== Mesocricetus auratus Camk1, Calcium/calmodulin-dependent protein kinase type 1 isoform X1 ==

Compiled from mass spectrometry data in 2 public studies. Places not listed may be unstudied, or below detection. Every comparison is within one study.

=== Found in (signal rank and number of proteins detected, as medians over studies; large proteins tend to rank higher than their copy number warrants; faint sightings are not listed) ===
inferior colliculus; rank 1600 of 5000 (1 study)
BHK-21 cells; rank 4300 of 7000 (1 study)

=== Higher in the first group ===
hamster BHK-21 fibroblast cells; 4 °C cold exposure vs 37 °C: 1.4x (n=4)